Title: Glycine max CG-4 (Beta-conglycinin beta subunit 2)

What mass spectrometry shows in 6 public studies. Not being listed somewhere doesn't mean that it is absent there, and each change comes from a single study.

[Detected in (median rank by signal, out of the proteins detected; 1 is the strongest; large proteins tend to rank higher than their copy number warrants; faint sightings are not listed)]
* alternative protein food — no. 5 of 4300 (1 study)
* seed — no. 8 of 1800 (2 studies, 6 to 9)
* tempeh (microbial community with Glycine max) — no. 8 of 1100 (1 study)
* miso (microbial community with Glycine max) — no. 9 of 1200 (1 study)
* soy milk — no. 5 of 160 (1 study)
* tofu — no. 25 of 1300 (1 study)
* soy sauce (microbial community with Glycine max) — no. 43 of 67 (1 study)

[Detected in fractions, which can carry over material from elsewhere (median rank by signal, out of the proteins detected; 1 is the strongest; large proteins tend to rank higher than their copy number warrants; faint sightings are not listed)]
* seed, protein isolate — no. 7 of 220 (1 study)